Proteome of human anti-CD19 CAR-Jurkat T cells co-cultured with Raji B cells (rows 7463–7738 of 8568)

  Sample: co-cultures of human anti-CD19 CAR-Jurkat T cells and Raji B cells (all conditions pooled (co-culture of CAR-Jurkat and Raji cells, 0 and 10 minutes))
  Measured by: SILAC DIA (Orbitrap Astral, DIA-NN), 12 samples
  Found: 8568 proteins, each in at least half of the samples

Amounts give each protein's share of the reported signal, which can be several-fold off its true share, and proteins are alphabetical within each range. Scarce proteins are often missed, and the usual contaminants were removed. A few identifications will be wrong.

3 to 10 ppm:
  ABCD4 (Lysosomal cobalamin transporter ABCD4)
  ADAM15 (Disintegrin and metalloproteinase domain-containing protein 15)
  ADCK1 (AarF domain-containing protein kinase 1)
  ADCY3 (Adenylate cyclase type 3)
  ADCY7 (Adenylate cyclase type 7)
  AKIP1 (A-kinase-interacting protein 1)
  AKR1B10 (Aldo-keto reductase family 1 member B10)
  AMOTL1 (Angiomotin-like protein 1)
  ANKRD11 (Ankyrin repeat domain-containing protein 11)
  AP3S2 (AP-3 complex subunit sigma-2)
  APOBEC3D (DNA dC->dU-editing enzyme APOBEC-3D)
  ARHGAP18 (Rho GTPase-activating protein 18)
  ARL5A (ADP-ribosylation factor-like protein 5A)
  ARMC5 (Armadillo repeat-containing protein 5)
  ARVCF (Splicing regulator ARVCF)
  ASNSD1 (Asparagine synthetase domain-containing protein 1)
  ASTE1 (Single-strand DNA endonuclease ASTE1)
  ATG4A (Cysteine protease ATG4A)
  ATP13A3 (Polyamine-transporting ATPase 13A3)
  ATRN (Attractin)
  ATXN7 (Ataxin-7)
  ATXN7L3 (Ataxin-7-like protein 3)
  BACH2 (Transcription regulator protein BACH2)
  BAG4 (BAG family molecular chaperone regulator 4)
  BCAR3 (Breast cancer anti-estrogen resistance protein 3)
  BCLAF3 (BCLAF1 and THRAP3 family member 3)
  BOD1 (Biorientation of chromosomes in cell division protein 1)
  BRK1 (Protein BRICK1)
  BRPF3 (Bromodomain and PHD finger-containing protein 3)
  BTN2A1 (Butyrophilin subfamily 2 member A1)
  C18orf32 (UPF0729 protein C18orf32)
  C1orf174 (UPF0688 protein C1orf174)
  C6orf120 (UPF0669 protein C6orf120)
  C6orf89 (Bombesin receptor-activated protein C6orf89)
  C9orf85 (Uncharacterized protein C9orf85)
  CADM1 (Cell adhesion molecule 1)
  CAMSAP2 (Calmodulin-regulated spectrin-associated protein 2)
  CAPN5 (Calpain-5)
  CARD10 (Caspase recruitment domain-containing protein 10)
  CARD8 (Caspase recruitment domain-containing protein 8)
  CCDC28B (Coiled-coil domain-containing protein 28B)
  CCNT2 (Cyclin-T2)
  CCNYL1 (Cyclin-Y-like protein 1)
  CD6 (T-cell differentiation antigen CD6)
  CD80 (T-lymphocyte activation antigen CD80)
  CDR2 (Cerebellar degeneration-related protein 2)
  CENPL (Centromere protein L)
  CEP95 (Centrosomal protein of 95 kDa)
  CHIC2 (Cysteine-rich hydrophobic domain-containing protein 2)
  CLIP4 (CAP-Gly domain-containing linker protein 4)
  CLMN (Calmin)
  COL20A1 (Collagen alpha-1(XX) chain)
  COMP (Cartilage oligomeric matrix protein)
  CPAP (Centrosomal P4.1-associated protein)
  CTSV (Cathepsin L2)
  CTTNBP2NL (CTTNBP2 N-terminal-like protein)
  CXXC5 (CXXC-type zinc finger protein 5)
  DCLK2 (Serine/threonine-protein kinase DCLK2)
  DCLRE1C (Protein artemis)
  DCUN1D4 (DCN1-like protein 4)
  DIAPH3 (Protein diaphanous homolog 3)
  DNAJC6 (Auxilin)
  DOCK5 (Dedicator of cytokinesis protein 5)
  DONSON (Protein downstream neighbor of Son)
  DOP1A (Protein DOP1A)
  DTNB (Dystrobrevin beta)
  DYNLT3 (Dynein light chain Tctex-type 3)
  DZIP3 (E3 ubiquitin-protein ligase DZIP3)
  EEIG1 (Early estrogen-induced gene 1 protein)
  EFEMP1 (EGF-containing fibulin-like extracellular matrix protein 1)
  EGFLAM (Pikachurin)
  ELAC1 (Zinc phosphodiesterase ELAC protein 1)
  ELK1 (ETS domain-containing protein Elk-1)
  ELOVL1 (Very long chain fatty acid elongase 1)
  ENTR1 (Endosome-associated-trafficking regulator 1)
  EPN2 (Epsin-2)
  FAM161A (Protein FAM161A)
  FAM168A (Protein FAM168A)
  FAM222B (Protein FAM222B)
  FAM3A (Protein FAM3A)
  FAM53B (Protein FAM53B)
  FANCA (Fanconi anemia group A protein)
  FANCG (Fanconi anemia group G protein)
  FBXO5 (F-box only protein 5)
  FHIP2B (FHF complex subunit HOOK-interacting protein 2B)
  FILIP1 (Filamin-A-interacting protein 1)
  FIZ1 (Flt3-interacting zinc finger protein 1)
  FUT4 (Alpha-(1,3)-fucosyltransferase 4)
  GATA3 (Trans-acting T-cell-specific transcription factor GATA-3)
  GDPD1 (Lysophospholipase D GDPD1)
  GID8 (Glucose-induced degradation protein 8 homolog)
  GK5 (Glycerol kinase 5)
  GKAP1 (G kinase-anchoring protein 1)
  GLB1L2 (Beta-galactosidase-1-like protein 2)
  GLI3 (Transcriptional activator GLI3)
  GLMP (Glycosylated lysosomal membrane protein)
  GORASP1 (Golgi reassembly-stacking protein 1)
  GPBP1 (Vasculin)
  GPBP1L1 (Vasculin-like protein 1)
  GPC1 (Glypican-1)
  GPN2 (GPN-loop GTPase 2)
  GTF3C6 (General transcription factor 3C polypeptide 6)
  GZMA (Granzyme A)
  HABP4 (Intracellular hyaluronan-binding protein 4)
  HACE1 (E3 ubiquitin-protein ligase HACE1)
  HCFC2 (Host cell factor 2)
  HERC3 (Probable E3 ubiquitin-protein ligase HERC3)
  HHIPL2 (HHIP-like protein 2)
  HMX3 (Homeobox protein HMX3)
  HPS1 (BLOC-3 complex member HPS1)
  HYCC2 (Hyccin 2)
  IFT57 (Intraflagellar transport protein 57 homolog)
  IKZF5 (Zinc finger protein Pegasus)
  IL1RAP (Interleukin-1 receptor accessory protein)
  INO80B (INO80 complex subunit B)
  INPP5A (Inositol polyphosphate-5-phosphatase A)
  IPPK (Inositol-pentakisphosphate 2-kinase)
  ITGB3 (Integrin beta-3)
  JMJD8 (JmjC domain-containing protein 8)
  JRK (Jerky protein homolog)
  KATNBL1 (KATNB1-like protein 1)
  KAZN (Kazrin)
  KDELR1 (ER lumen protein-retaining receptor 1)
  KIF5A (Kinesin heavy chain isoform 5A)
  KIRREL1 (Kin of IRRE-like protein 1)
  KLHDC2 (Kelch domain-containing protein 2)
  KLHL15 (Kelch-like protein 15)
  KLHL42 (Kelch-like protein 42)
  KRIT1 (Krev interaction trapped protein 1)
  LAT2 (Linker for activation of T-cells family member 2)
  LCORL (Ligand-dependent nuclear receptor corepressor-like protein)
  LIN37 (Protein lin-37 homolog)
  LNX2 (Ligand of Numb protein X 2)
  LRIG1 (Leucine-rich repeats and immunoglobulin-like domains protein 1)
  LRRC45 (Leucine-rich repeat-containing protein 45)
  LRRC8C (Volume-regulated anion channel subunit LRRC8C)
  LSM10 (U7 snRNA-associated Sm-like protein LSm10)
  LTB (Lymphotoxin-beta)
  MAN2C1 (Alpha-mannosidase 2C1)
  MANEAL (Glycoprotein endo-alpha-1,2-mannosidase-like protein)
  MAP3K8 (Mitogen-activated protein kinase kinase kinase 8)
  MARCHF7 (E3 ubiquitin-protein ligase MARCHF7)
  MDM4 (Protein Mdm4)
  MED7 (Mediator of RNA polymerase II transcription subunit 7)
  MEX3D (RNA-binding protein MEX3D)
  MGRN1 (E3 ubiquitin-protein ligase MGRN1)
  MRFAP1L2 (MORF4 family associated protein 1 like 2)
  MTRFR (Mitochondrial translation release factor in rescue)
  MYO9A (Unconventional myosin-IXa)
  N4BP3 (NEDD4-binding protein 3)
  NAP1L5 (Nucleosome assembly protein 1-like 5)
  NAT9 (Alpha/beta-tubulin-N-acetyltransferase 9)
  NFIL3 (Nuclear factor interleukin-3-regulated protein)
  NOS2 (Nitric oxide synthase, inducible)
  NUDT18 (8-oxo-dGDP phosphatase NUDT18)
  OAS1 (2'-5'-oligoadenylate synthase 1)
  OBSCN (Obscurin)
  OGFRL1 (Opioid growth factor receptor-like protein 1)
  OTUB2 (Ubiquitin thioesterase OTUB2)
  OTULINL (Inactive ubiquitin thioesterase OTULINL)
  PANK1 (Pantothenate kinase 1)
  PCGF5 (Polycomb group RING finger protein 5)
  PEX13 (Peroxisomal membrane protein PEX13)
  PHLDB3 (Pleckstrin homology-like domain family B member 3)
  PJA1 (E3 ubiquitin-protein ligase Praja-1)
  PLEKHA8 (Pleckstrin homology domain-containing family A member 8)
  PLIN2 (Perilipin-2)
  PLPP1 (Phospholipid phosphatase 1)
  PNPLA7 (Patatin-like phospholipase domain-containing protein 7)
  POLH (DNA polymerase eta)
  POLL (DNA polymerase lambda)
  POLR3H (DNA-directed RNA polymerase III subunit RPC8)
  POMGNT1 (Protein O-linked-mannose beta-1,2-N-acetylglucosaminyltransferase 1)
  PRKAB2 (5'-AMP-activated protein kinase subunit beta-2)
  PRMT2 (Protein arginine N-methyltransferase 2)
  PRMT6 (Protein arginine N-methyltransferase 6)
  PRR11 (Proline-rich protein 11)
  PSEN1 (Presenilin-1)
  PTPN22 (Tyrosine-protein phosphatase non-receptor type 22)
  PTPN3 (Tyrosine-protein phosphatase non-receptor type 3)
  PTPRS (Receptor-type tyrosine-protein phosphatase S)
  PWWP3A (PWWP domain-containing DNA repair factor 3A)
  RAD51D (DNA repair protein RAD51 homolog 4)
  RAPGEF2 (Rap guanine nucleotide exchange factor 2)
  RBBP8 (DNA endonuclease RBBP8)
  REST (RE1-silencing transcription factor)
  REXO1 (RNA exonuclease 1 homolog)
  RFXANK (DNA-binding protein RFXANK)
  RHOU (Rho-related GTP-binding protein RhoU)
  RIMS3 (Regulating synaptic membrane exocytosis protein 3)
  RINL (Ras and Rab interactor-like protein)
  RNF13 (E3 ubiquitin-protein ligase RNF13)
  RNF139 (E3 ubiquitin-protein ligase RNF139)
  RTN4RL2 (Reticulon-4 receptor-like 2)
  S1PR4 (Sphingosine 1-phosphate receptor 4)
  SALL2 (Sal-like protein 2)
  SARDH (Sarcosine dehydrogenase, mitochondrial)
  SEL1L3 (Protein sel-1 homolog 3)
  SEMA4B (Semaphorin-4B)
  SENP7 (Sentrin-specific protease 7)
  SERPINF1 (Pigment epithelium-derived factor)
  SESN1 (Sestrin-1)
  SETD5 (Histone-lysine N-methyltransferase SETD5)
  SFT2D1 (Vesicle transport protein SFT2A)
  SGO1 (Shugoshin 1)
  SH2B1 (SH2B adapter protein 1)
  SH3GL3 (Endophilin-A3)
  SH3RF1 (E3 ubiquitin-protein ligase SH3RF1)
  SKAP1 (Src kinase-associated phosphoprotein 1)
  SLC18B1 (MFS-type transporter SLC18B1)
  SLC25A23 (Mitochondrial adenyl nucleotide antiporter SLC25A23)
  SLC25A35 (Solute carrier family 25 member 35)
  SLC30A5 (Proton-coupled zinc antiporter SLC30A5)
  SLC35A3 (UDP-N-acetylglucosamine transporter)
  SLC38A9 (Neutral amino acid transporter 9)
  SLC9A6 (Sodium/hydrogen exchanger 6)
  SLX4 (Structure-specific endonuclease subunit SLX4)
  SMIM7 (Small integral membrane protein 7)
  SNAPC2 (snRNA-activating protein complex subunit 2)
  SNAPC3 (snRNA-activating protein complex subunit 3)
  SPARCL1 (SPARC-like protein 1)
  SPATA13 (Spermatogenesis-associated protein 13)
  SPINT2 (Kunitz-type protease inhibitor 2)
  SPIRE1 (Protein spire homolog 1)
  SRGN (Serglycin)
  SS18L1 (Calcium-responsive transactivator)
  SSBP4 (Single-stranded DNA-binding protein 4)
  ST6GALNAC4 (Alpha-N-acetyl-neuraminyl-2,3-beta-galactosyl-1,3-N-acetyl-galactosaminide alpha-2,6-sialyltransferase)
  ST7 (Suppressor of tumorigenicity 7 protein)
  STON2 (Stonin-2)
  SYNPO2 (Synaptopodin-2)
  TAF1D (TATA box-binding protein-associated factor RNA polymerase I subunit D)
  TBCEL (Tubulin-specific chaperone cofactor E-like protein)
  TCEAL1 (Transcription elongation factor A protein-like 1)
  TCHP (Trichoplein keratin filament-binding protein)
  TFDP2 (Transcription factor Dp-2)
  TMEM120A (Transmembrane protein 120A)
  TMEM181 (Transmembrane protein 181)
  TNIK (TRAF2 and NCK-interacting protein kinase)
  TNIP2 (TNFAIP3-interacting protein 2)
  TOGARAM1 (TOG array regulator of axonemal microtubules protein 1)
  TPGS1 (Tubulin polyglutamylase complex subunit 1)
  TRAF3 (TNF receptor-associated factor 3)
  TRIOBP (TRIO and F-actin-binding protein)
  TRMT2B (tRNA (uracil-5-)-methyltransferase homolog B)
  TSC22D2 (TSC22 domain family protein 2)
  TTC21B (Tetratricopeptide repeat protein 21B)
  TTYH3 (Protein tweety homolog 3)
  TULP3 (Tubby-related protein 3)
  UBOX5 (RING finger protein 37)
  UBXN2B (UBX domain-containing protein 2B)
  USB1 (U6 snRNA phosphodiesterase 1)
  USP18 (Ubl carboxyl-terminal hydrolase 18)
  WDR35 (WD repeat-containing protein 35)
  YAE1 (Protein YAE1 homolog)
  YIPF1 (Protein YIPF1)
  ZC3H10 (Zinc finger CCCH domain-containing protein 10)
  ZC3H3 (Zinc finger CCCH domain-containing protein 3)
  ZC4H2 (Zinc finger C4H2 domain-containing protein)
  ZDHHC17 (Palmitoyltransferase ZDHHC17)
  ZDHHC18 (Palmitoyltransferase ZDHHC18)
  ZFP1 (Zinc finger protein 1 homolog)
  ZFYVE21 (Zinc finger FYVE domain-containing protein 21)
  ZNF189 (Zinc finger protein 189)
  ZNF3 (Zinc finger protein 3)
  ZNF462 (Zinc finger protein 462)
  ZNF580 (Zinc finger protein 580)
  ZNF581 (Zinc finger protein 581)
  ZNF585B/ZNF585A (Zinc finger protein 585B)
  ZNF608 (Zinc finger protein 608)
  ZNF639 (Zinc finger protein 639)
  ZNF672 (Zinc finger protein 672)
  ZNF768 (Zinc finger protein 768)
  ZNRF1 (E3 ubiquitin-protein ligase ZNRF1)
  ZSCAN23 (Zinc finger and SCAN domain-containing protein 23)
  ZUP1 (Zinc finger-containing ubiquitin peptidase 1)